LHB Lutropin subunit beta, Bos taurus

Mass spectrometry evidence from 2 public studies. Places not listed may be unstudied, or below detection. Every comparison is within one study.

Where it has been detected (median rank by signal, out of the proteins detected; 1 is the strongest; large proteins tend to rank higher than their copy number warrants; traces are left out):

  anterior pituitary | #110 of 3800 (1 study)
  arcuate nucleus | #1800 of 4300 (1 study)

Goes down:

  high plane of nutrition vs moderate plane of nutrition — anterior pituitary gland of 21-week-old Angus heifer calves — 1.6-fold (n=12)